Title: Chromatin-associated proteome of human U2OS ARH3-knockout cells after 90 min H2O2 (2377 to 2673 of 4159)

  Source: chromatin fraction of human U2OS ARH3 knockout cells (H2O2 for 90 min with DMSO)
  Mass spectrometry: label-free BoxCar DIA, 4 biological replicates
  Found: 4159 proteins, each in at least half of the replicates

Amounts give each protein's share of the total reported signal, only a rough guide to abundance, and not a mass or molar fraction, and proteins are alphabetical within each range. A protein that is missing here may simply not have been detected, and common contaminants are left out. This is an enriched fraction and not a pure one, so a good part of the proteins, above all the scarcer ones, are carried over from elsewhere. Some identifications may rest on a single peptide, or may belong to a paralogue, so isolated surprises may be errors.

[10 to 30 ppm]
ABCB7 (Iron-sulfur clusters transporter ABCB7, mitochondrial): usual location: mitochondrion; ABCC1 (Multidrug resistance-associated protein 1): usual location: cell membrane and basolateral cell membrane; ACTR6 (Actin-related protein 6): usual location: cytoplasm and cytoskeleton; ADRM1 (Proteasomal ubiquitin receptor ADRM1): usual location: cytoplasm and nucleus; AGK (Acylglycerol kinase, mitochondrial): usual location: mitochondrion; AIMP1 (Aminoacyl tRNA synthase complex-interacting multifunctional protein 1): usual location: nucleus and cytoplasm; AK3 (GTP:AMP phosphotransferase AK3, mitochondrial): usual location: mitochondrion; ALDH9A1 (4-trimethylaminobutyraldehyde dehydrogenase): usual location: cytoplasm and cytosol; ALDOC (Fructose-bisphosphate aldolase C); ALG8 (Dolichyl pyrophosphate Glc1Man9GlcNAc2 alpha-1,3-glucosyltransferase): usual location: endoplasmic reticulum; ALYREF (THO complex subunit 4): usual location: nucleus and cytoplasm; ANAPC1 (Anaphase-promoting complex subunit 1); ANAPC2 (Anaphase-promoting complex subunit 2); APBA2 (Amyloid-beta A4 precursor protein-binding family A member 2); APLF (Aprataxin and PNK-like factor): usual location: nucleus and chromosome; APPL2 (DCC-interacting protein 13-beta): usual location: early endosome membrane and nucleus; ARFGAP3 (ADP-ribosylation factor GTPase-activating protein 3): usual location: cytoplasm and Golgi; ARHGEF7 (Rho guanine nucleotide exchange factor 7): usual location: cell junction and focal adhesion; ARL1 (ADP-ribosylation factor-like protein 1): usual location: Golgi and membrane; ARL8B (ADP-ribosylation factor-like protein 8B): usual location: late endosome membrane and lysosome; ARMCX1 (Armadillo repeat-containing X-linked protein 1): usual location: mitochondrion; ARMCX3 (Armadillo repeat-containing X-linked protein 3): usual location: mitochondrion and cytoplasm; ASPH (Aspartyl/asparaginyl beta-hydroxylase): usual location: endoplasmic reticulum and sarcoplasmic reticulum membrane; ATAD1 (Outer mitochondrial transmembrane helix translocase): usual location: mitochondrion and peroxisome; ATP2A2 (Sarcoplasmic/endoplasmic reticulum calcium ATPase 2): usual location: endoplasmic reticulum and sarcoplasmic reticulum membrane; ATP5MJ (ATP synthase F(0) complex subunit j, mitochondrial): usual location: mitochondrion; ATP5PD (ATP synthase peripheral stalk subunit d, mitochondrial): usual location: mitochondrion; ATR (Serine/threonine-protein kinase ATR): usual location: nucleus and chromosome.
BARD1 (BRCA1-associated RING domain protein 1): usual location: nucleus; BBX (HMG box transcription factor BBX): usual location: nucleus; BLOC1S6 (Biogenesis of lysosome-related organelles complex 1 subunit 6); BRCA1 (Breast cancer type 1 susceptibility protein): usual location: nucleus and chromosome; BRMS1L (Breast cancer metastasis-suppressor 1-like protein): usual location: nucleus; BTBD8 (BTB/POZ domain-containing protein 8): usual location: cell projection and axon; C5orf24 (UPF0461 protein C5orf24); C8orf33 (UPF0488 protein C8orf33); CAPN5 (Calpain-5); CCDC9 (Coiled-coil domain-containing protein 9); CDC42BPB (Serine/threonine-protein kinase MRCK beta): usual location: cytoplasm and cell membrane; CDCA7L (Cell division cycle-associated 7-like protein): usual location: cytoplasm and nucleus; CDK5RAP1 (Mitochondrial tRNA methylthiotransferase CDK5RAP1): usual location: mitochondrion; CENPP (Centromere protein P): usual location: nucleus and chromosome; CENPV (Centromere protein V): usual location: chromosome and centromere; CGGBP1 (CGG triplet repeat-binding protein 1): usual location: nucleus; CHD6/CHD8 (Chromodomain-helicase-DNA-binding protein 6): usual location: nucleus and nucleoplasm; CHID1 (Chitinase domain-containing protein 1): usual location: secreted and lysosome; CKAP2 (Cytoskeleton-associated protein 2): usual location: cytoplasm and cytoskeleton; CLUH (Clustered mitochondria protein homolog): usual location: cytoplasm and cytoplasmic granule; CNDP2 (Cytosolic non-specific dipeptidase): usual location: cytoplasm; CNOT3 (CCR4-NOT transcription complex subunit 3): usual location: cytoplasm and nucleus; COL4A1 (Collagen alpha-1(IV) chain): usual location: secreted and extracellular space; COPZ1 (Coatomer subunit zeta-1): usual location: cytoplasm and Golgi; COX7B (Cytochrome c oxidase subunit 7B, mitochondrial): usual location: mitochondrion; CREB5 (Cyclic AMP-responsive element-binding protein 5): usual location: nucleus; CRYAB (Alpha-crystallin B chain): usual location: cytoplasm and nucleus; CSK (Tyrosine-protein kinase CSK): usual location: cytoplasm and cell membrane.
CTPS1 (CTP synthase 1): usual location: cytoplasm and cytosol; CTSL (Procathepsin L): usual location: lysosome and apical cell membrane; CWC27 (Spliceosome-associated protein CWC27 homolog): usual location: nucleus; CWF19L1 (CWF19-like protein 1); CXXC1 (CXXC-type zinc finger protein 1): usual location: nucleus; DGCR8 (Microprocessor complex subunit DGCR8): usual location: nucleus and nucleolus; DHCR24 (Delta(24)-sterol reductase): usual location: endoplasmic reticulum and Golgi; DHX40 (Probable ATP-dependent RNA helicase DHX40); E2F6 (Transcription factor E2F6): usual location: nucleus; EDC3 (Enhancer of mRNA-decapping protein 3): usual location: cytoplasm and p-body; EMC10 (ER membrane protein complex subunit 10): usual location: endoplasmic reticulum and secreted; ERBIN (Erbin): usual location: cell junction and hemidesmosome; ERCC1 (DNA excision repair protein ERCC-1): usual location: nucleus and cytoplasm; FANCD2 (Fanconi anemia group D2 protein): usual location: nucleus; FANCI (Fanconi anemia group I protein): usual location: nucleus and cytoplasm; FAR1 (Fatty acyl-CoA reductase 1): usual location: peroxisome; FARP1 (FERM, ARHGEF and pleckstrin domain-containing protein 1): usual location: cell membrane and synapse; FASTKD2 (FAST kinase domain-containing protein 2, mitochondrial): usual location: mitochondrion; FBXL18 (F-box/LRR-repeat protein 18); FBXO38 (F-box only protein 38): usual location: cytoplasm and cytosol; FBXW11/BTRC (F-box/WD repeat-containing protein 11): usual location: cytoplasm and nucleus; FCHO2 (F-BAR domain only protein 2): usual location: membrane and clathrin-coated pit; FHL1 (Four and a half LIM domains protein 1): usual location: cytoplasm and nucleus; FKBP10 (Peptidyl-prolyl cis-trans isomerase FKBP10): usual location: endoplasmic reticulum; FLYWCH1/FLYWCH2 (FLYWCH-type zinc finger-containing protein 1): usual location: nucleus and chromosome; FRMD6 (FERM domain-containing protein 6): usual location: cytoplasm and cell membrane; FSD1 (Fibronectin type III and SPRY domain-containing protein 1): usual location: cytoplasm and cytoskeleton; GFM1 (Elongation factor G, mitochondrial): usual location: mitochondrion.
GNAO1 (Guanine nucleotide-binding protein G(o) subunit alpha): usual location: cell membrane and membrane; GNL2 (Nucleolar GTP-binding protein 2): usual location: nucleus and nucleolus; GPATCH11 (G patch domain-containing protein 11): usual location: chromosome and centromere; GPI (Glucose-6-phosphate isomerase): usual location: cytoplasm and secreted; GPRC5A (Retinoic acid-induced protein 3): usual location: cell membrane and cytoplasmic vesicle membrane; GPS1 (COP9 signalosome complex subunit 1): usual location: cytoplasm and nucleus; GPX4 (Phospholipid hydroperoxide glutathione peroxidase GPX4): usual location: mitochondrion and cytoplasm; GTF2H1 (General transcription factor IIH subunit 1): usual location: nucleus; GTPBP2 (GTP-binding protein 2); GUF1 (Translation factor GUF1, mitochondrial): usual location: mitochondrion; HMGB1 (High mobility group protein B1): usual location: nucleus and chromosome; HOXB13 (Homeobox protein Hox-B13): usual location: nucleus; HOXC11 (Homeobox protein Hox-C11): usual location: nucleus; HSDL2 (Hydroxysteroid dehydrogenase-like protein 2): usual location: peroxisome and mitochondrion; ILVBL (2-hydroxyacyl-CoA lyase 2): usual location: endoplasmic reticulum; IMMT (MICOS complex subunit MIC60): usual location: mitochondrion; INTS12 (Integrator complex subunit 12): usual location: nucleus; IPO4 (Importin-4): usual location: cytoplasm and nucleus; IPO5/RANBP6 (Importin-5): usual location: cytoplasm and nucleus; IRF2BP2 (Interferon regulatory factor 2-binding protein 2): usual location: cytoplasm and nucleus; ITSN1 (Intersectin-1): usual location: endomembrane system and synapse; JPT2 (Jupiter microtubule associated homolog 2): usual location: cytoplasm and nucleus; JUNB (Transcription factor JunB): usual location: nucleus; KANK2 (KN motif and ankyrin repeat domain-containing protein 2): usual location: cytoplasm and mitochondrion; KANSL2 (KAT8 regulatory NSL complex subunit 2): usual location: nucleus and mitochondrion; KANSL3 (KAT8 regulatory NSL complex subunit 3): usual location: nucleus and mitochondrion; KAT8 (Histone acetyltransferase KAT8): usual location: nucleus and chromosome; KDM4A (Lysine-specific demethylase 4A): usual location: nucleus.
KIFBP (KIF-binding protein): usual location: cytoplasm and cytoskeleton; KLF12 (Krueppel-like factor 12): usual location: nucleus; KNOP1 (Lysine-rich nucleolar protein 1): usual location: nucleus and nucleolus; LAMA5 (Laminin subunit alpha-5): usual location: secreted and extracellular space; LHX2/LHX9 (LIM/homeobox protein Lhx2): usual location: nucleus; LPCAT1 (Lysophosphatidylcholine acyltransferase 1): usual location: endoplasmic reticulum and Golgi; LRRFIP1/LRRFIP2 (Leucine-rich repeat flightless-interacting protein 1): usual location: nucleus and cytoplasm; MAGI1 (Membrane-associated guanylate kinase, WW and PDZ domain-containing protein 1): usual location: cell junction and tight junction; MAP4 (Microtubule-associated protein 4): usual location: cytoplasm and cytoskeleton; MAPK4 (Mitogen-activated protein kinase 4): usual location: cytoplasm and nucleus; MAPKAPK5 (MAP kinase-activated protein kinase 5): usual location: cytoplasm and nucleus; MAPRE1 (Microtubule-associated protein RP/EB family member 1): usual location: cytoplasm and cytoskeleton; MBIP (MAP3K12-binding inhibitory protein 1): usual location: nucleus and cytoplasm; MBOAT7 (Membrane-bound acylglycerophosphatidylinositol O-acyltransferase MBOAT7): usual location: endoplasmic reticulum; MCAM (Cell surface glycoprotein MUC18): usual location: membrane; MCCC2 (Methylcrotonoyl-CoA carboxylase beta chain, mitochondrial): usual location: mitochondrion; MED13 (Mediator of RNA polymerase II transcription subunit 13): usual location: nucleus; MED30 (Mediator of RNA polymerase II transcription subunit 30): usual location: nucleus; MED4 (Mediator of RNA polymerase II transcription subunit 4): usual location: nucleus; MED8 (Mediator of RNA polymerase II transcription subunit 8): usual location: nucleus; MICALL1 (MICAL-like protein 1): usual location: recycling endosome membrane and late endosome membrane; MLLT1 (Protein ENL): usual location: nucleus; MRGBP (MRG/MORF4L-binding protein): usual location: nucleus; MRPL11 (Large ribosomal subunit protein uL11m): usual location: mitochondrion; MRPL14 (Large ribosomal subunit protein uL14m): usual location: mitochondrion; MRPL16 (Large ribosomal subunit protein uL16m): usual location: mitochondrion; MRPL2 (Large ribosomal subunit protein uL2m): usual location: mitochondrion; MRPL23 (Large ribosomal subunit protein uL23m): usual location: mitochondrion.
MRPL28 (Large ribosomal subunit protein bL28m): usual location: mitochondrion; MRPL3 (Large ribosomal subunit protein uL3m): usual location: mitochondrion; MRPL41 (Large ribosomal subunit protein mL41): usual location: mitochondrion; MRPS12 (Small ribosomal subunit protein uS12m): usual location: mitochondrion; MRPS17 (Small ribosomal subunit protein uS17m): usual location: mitochondrion; MRPS21 (Small ribosomal subunit protein bS21m): usual location: mitochondrion; MRPS35 (Small ribosomal subunit protein mS35): usual location: mitochondrion; MT-ND5 (NADH-ubiquinone oxidoreductase chain 5): usual location: mitochondrion; MYC (Myc proto-oncogene protein): usual location: nucleus and nucleoplasm; MYG1 (MYG1 exonuclease): usual location: nucleus and nucleoplasm; NABP1 (SOSS complex subunit B2): usual location: nucleus; NCAM1 (Neural cell adhesion molecule 1): usual location: cell membrane and secreted; NCAPG2 (Condensin-2 complex subunit G2): usual location: nucleus; NDUFA10 (NADH dehydrogenase [ubiquinone] 1 alpha subcomplex subunit 10, mitochondrial): usual location: mitochondrion; NDUFA12 (NADH dehydrogenase [ubiquinone] 1 alpha subcomplex subunit 12): usual location: mitochondrion; NDUFA13 (NADH dehydrogenase [ubiquinone] 1 alpha subcomplex subunit 13): usual location: mitochondrion and nucleus; NDUFAB1 (Acyl carrier protein, mitochondrial): usual location: mitochondrion; NDUFB10 (NADH dehydrogenase [ubiquinone] 1 beta subcomplex subunit 10): usual location: mitochondrion; NDUFB8 (NADH dehydrogenase [ubiquinone] 1 beta subcomplex subunit 8, mitochondrial): usual location: mitochondrion; NELFE (Negative elongation factor E): usual location: nucleus and chromosome; NFS1 (Cysteine desulfurase): usual location: mitochondrion and cytoplasm; NFU1 (NFU1 iron-sulfur cluster scaffold homolog, mitochondrial): usual location: mitochondrion and cytoplasm; NFYB (Nuclear transcription factor Y subunit beta): usual location: nucleus; NLE1 (Notchless protein homolog 1): usual location: nucleus and nucleolus; NOL4L (Nucleolar protein 4-like); NPAT (Protein NPAT): usual location: nucleus and cajal body; NUF2 (Kinetochore protein Nuf2): usual location: nucleus and chromosome; NUP35 (Nucleoporin NUP35): usual location: nucleus and nuclear pore complex.
NUP37 (Nucleoporin Nup37): usual location: chromosome and centromere; NUP62 (Nuclear pore glycoprotein p62): usual location: nucleus and nuclear pore complex; NVL (Nuclear valosin-containing protein-like): usual location: nucleus and nucleoplasm; OR4P4 (Olfactory receptor 4P4): usual location: cell membrane; ORC3 (Origin recognition complex subunit 3): usual location: nucleus and chromosome; ORC4 (Origin recognition complex subunit 4): usual location: nucleus; PARVG (Gamma-parvin): usual location: cell junction and focal adhesion; PBX1/PBX2 (Pre-B-cell leukemia transcription factor 1): usual location: nucleus; PCF11 (Pre-mRNA cleavage complex 2 protein Pcf11): usual location: nucleus; PCYOX1 (Prenylcysteine oxidase 1): usual location: lysosome; PDCL3 (Phosducin-like protein 3): usual location: cytoplasm and perinuclear region; PDLIM5 (PDZ and LIM domain protein 5): usual location: postsynaptic density and presynapse; PDZD11 (PDZ domain-containing protein 11): usual location: secreted and cytoplasm; PGK1 (Phosphoglycerate kinase 1): usual location: cytoplasm and cytosol; PHF12 (PHD finger protein 12): usual location: nucleus; PHGDH (D-3-phosphoglycerate dehydrogenase); PHLDB1 (Pleckstrin homology-like domain family B member 1); PIP4K2A (Phosphatidylinositol 5-phosphate 4-kinase type-2 alpha): usual location: cell membrane and nucleus; PLAA (Phospholipase A-2-activating protein): usual location: nucleus and cytoplasm; PLCD3 (1-phosphatidylinositol 4,5-bisphosphate phosphodiesterase delta-3): usual location: membrane and cytoplasm; PLEKHA5 (Pleckstrin homology domain-containing family A member 5): usual location: cytoplasm; PLK1 (Serine/threonine-protein kinase PLK1): usual location: nucleus and chromosome; PODXL (Podocalyxin): usual location: apical cell membrane and cell projection; POLA2 (DNA polymerase alpha subunit B): usual location: nucleus; POLG2 (DNA polymerase subunit gamma-2): usual location: mitochondrion; PPFIA1 (Liprin-alpha-1): usual location: cytoplasm and cell cortex; PPP1R8 (Nuclear inhibitor of protein phosphatase 1): usual location: nucleus and cytoplasm; PPP2R2A/PPP2R2C (Serine/threonine-protein phosphatase 2A 55 kDa regulatory subunit B alpha isoform).
PRCC (Proline-rich protein PRCC): usual location: nucleus; PRDX4 (Peroxiredoxin-4): usual location: cytoplasm and endoplasmic reticulum; PRKAG1 (5'-AMP-activated protein kinase subunit gamma-1); PRKCI (Protein kinase C iota type): usual location: cytoplasm and membrane; PRR14 (Proline-rich protein 14): usual location: chromosome and nucleus; PRRC2C (Protein PRRC2C): usual location: cytoplasm and stress granule; PSMD1 (26S proteasome non-ATPase regulatory subunit 1); PSMD13 (26S proteasome non-ATPase regulatory subunit 13); PTPN11 (Tyrosine-protein phosphatase non-receptor type 11): usual location: cytoplasm and nucleus; PTPRG (Receptor-type tyrosine-protein phosphatase gamma): usual location: membrane; PUM2 (Pumilio homolog 2): usual location: cytoplasm and cytoplasmic granule; PURB (Transcriptional regulator protein Pur-beta): usual location: nucleus; RAB10 (Ras-related protein Rab-10): usual location: cytoplasmic vesicle membrane and Golgi; RAB31/RAB22A (Ras-related protein Rab-31): usual location: Golgi and early endosome; RAP2B (Ras-related protein Rap-2b): usual location: recycling endosome membrane; RBM33 (RNA-binding protein 33): usual location: nucleus and cytoplasm; RBMS2 (RNA-binding motif, single-stranded-interacting protein 2): usual location: nucleus; RCN3 (Reticulocalbin-3): usual location: endoplasmic reticulum; REXO4 (RNA exonuclease 4): usual location: nucleus and nucleolus; RFX3 (Transcription factor RFX3): usual location: nucleus; RHOA (Transforming protein RhoA): usual location: cell membrane and cytoplasm; RHOT2 (Mitochondrial Rho GTPase 2): usual location: mitochondrion; RIOX2 (Ribosomal oxygenase 2): usual location: nucleus and nucleolus; RPL36 (Large ribosomal subunit protein eL36): usual location: cytoplasm and cytosol; RPP25L (Ribonuclease P protein subunit p25-like protein): usual location: nucleus; RPS27L (Ribosomal protein eS27-like); RPS6KA3/RPS6KA1 (Ribosomal protein S6 kinase alpha-3): usual location: nucleus and cytoplasm; RRM1 (Ribonucleoside-diphosphate reductase large subunit): usual location: cytoplasm.
RRP15 (RRP15-like protein); RSBN1 (Lysine-specific demethylase 9): usual location: nucleus; SACM1L (Phosphatidylinositol-3-phosphatase SAC1): usual location: endoplasmic reticulum and Golgi; SATB2 (DNA-binding protein SATB2): usual location: nucleus; SCD (Stearoyl-CoA desaturase): usual location: endoplasmic reticulum; SEC31A (Protein transport protein Sec31A): usual location: cytoplasm and cytoplasmic vesicle; SEC63 (Translocation protein SEC63 homolog): usual location: endoplasmic reticulum; SELENOM (Selenoprotein M): usual location: cytoplasm and perinuclear region; SFXN1 (Sideroflexin-1): usual location: mitochondrion; SGO1 (Shugoshin 1): usual location: nucleus and chromosome; SH3BP4 (SH3 domain-binding protein 4): usual location: membrane and clathrin-coated pit; SLC1A5 (Neutral amino acid transporter B(0)): usual location: cell membrane and melanosome; SLC25A10 (Mitochondrial dicarboxylate carrier): usual location: mitochondrion; SLC7A5 (Large neutral amino acids transporter small subunit 1): usual location: apical cell membrane and cell membrane; SLF2 (SMC5-SMC6 complex localization factor protein 2): usual location: nucleus and pml body; SMAD2 (Mothers against decapentaplegic homolog 2): usual location: cytoplasm and nucleus; SMAD4 (Mothers against decapentaplegic homolog 4): usual location: cytoplasm and nucleus; SMN1 (Survival motor neuron protein): usual location: nucleus and gem; SMPD4 (Sphingomyelin phosphodiesterase 4): usual location: endoplasmic reticulum and Golgi; SMTN (Smoothelin): usual location: cytoplasm and cytoskeleton; SNF8 (Vacuolar-sorting protein SNF8): usual location: cytoplasm and endosome membrane; SNX8 (Sorting nexin-8): usual location: early endosome membrane; SP3 (Transcription factor Sp3): usual location: nucleus and pml body; SPC24 (Kinetochore protein Spc24): usual location: nucleus and chromosome; SPCS1 (Signal peptidase complex subunit 1): usual location: endoplasmic reticulum; SPIN3 (Spindlin-3); SRFBP1 (Serum response factor-binding protein 1): usual location: cytoplasm and perinuclear region; SRM (Spermidine synthase).
STAU2 (Double-stranded RNA-binding protein Staufen homolog 2): usual location: cytoplasm and nucleus; STK10 (Serine/threonine-protein kinase 10): usual location: cell membrane; STRIP1 (Striatin-interacting protein 1): usual location: cytoplasm; STRN4 (Striatin-4): usual location: cytoplasm; STXBP1 (Syntaxin-binding protein 1): usual location: cytoplasm and cytosol; TAF3 (Transcription initiation factor TFIID subunit 3): usual location: nucleus; TAF5L (TAF5-like RNA polymerase II p300/CBP-associated factor-associated factor 65 kDa subunit 5L): usual location: nucleus; TAF7 (Transcription initiation factor TFIID subunit 7): usual location: nucleus; TAF9B (Transcription initiation factor TFIID subunit 9B): usual location: nucleus; TAGLN (Transgelin): usual location: cytoplasm; TAPBP (Tapasin): usual location: endoplasmic reticulum; TCP11L2 (T-complex protein 11-like protein 2): usual location: cytoplasm and cytoskeleton; TEAD3 (Transcriptional enhancer factor TEF-5): usual location: nucleus; TEAD4 (Transcriptional enhancer factor TEF-3): usual location: nucleus; TENM3 (Teneurin-3): usual location: cell membrane and cell projection; THAP12 (52 kDa repressor of the inhibitor of the protein kinase); TLK2 (Serine/threonine-protein kinase tousled-like 2): usual location: nucleus and nucleoplasm; TMTC3 (Protein O-mannosyl-transferase TMTC3): usual location: membrane and endoplasmic reticulum; TOP3A (DNA topoisomerase 3-alpha): usual location: mitochondrion; TRIO (Triple functional domain protein): usual location: cytoplasm and cell projection; TRIOBP (TRIO and F-actin-binding protein): usual location: nucleus and cytoplasm; TRUB2 (Pseudouridylate synthase TRUB2, mitochondrial): usual location: mitochondrion; TSPYL5 (Testis-specific Y-encoded-like protein 5); TXNRD1 (Thioredoxin reductase 1, cytoplasmic): usual location: cytoplasm and nucleus; UBE2D1/UBE2D3/UBE2D2/… (Ubiquitin-conjugating enzyme E2 D1): usual location: cytoplasm; UBE2G2 (Ubiquitin-conjugating enzyme E2 G2): usual location: endoplasmic reticulum and lipid droplet; UBTD1 (Ubiquitin domain-containing protein 1); UBXN4 (UBX domain-containing protein 4): usual location: endoplasmic reticulum and nucleus.
UCHL5 (Ubiquitin carboxyl-terminal hydrolase isozyme L5): usual location: cytoplasm and nucleus; VKORC1 (Vitamin K epoxide reductase complex subunit 1): usual location: endoplasmic reticulum; XRCC4 (DNA repair protein XRCC4): usual location: nucleus and chromosome; YME1L1 (ATP-dependent zinc metalloprotease YME1L1): usual location: mitochondrion; YTHDF1 (YTH domain-containing family protein 1): usual location: cytoplasm and p-body; ZBED4 (Zinc finger BED domain-containing protein 4): usual location: nucleus and cytoplasm; ZBTB21 (Zinc finger and BTB domain-containing protein 21): usual location: nucleus; ZBTB40 (Zinc finger and BTB domain-containing protein 40): usual location: nucleus; ZFC3H1 (Zinc finger C3H1 domain-containing protein): usual location: nucleus; ZGPAT (Zinc finger CCCH-type with G patch domain-containing protein): usual location: nucleus; ZNF217 (Zinc finger protein 217): usual location: nucleus; ZNF292 (Zinc finger protein 292): usual location: nucleus; ZNF316 (Zinc finger protein 316): usual location: nucleus; ZNF451 (E3 SUMO-protein ligase ZNF451): usual location: nucleus and pml body; ZNF512B (Zinc finger protein 512B): usual location: nucleus; ZNF609 (Zinc finger protein 609): usual location: nucleus; ZNF639 (Zinc finger protein 639): usual location: nucleus.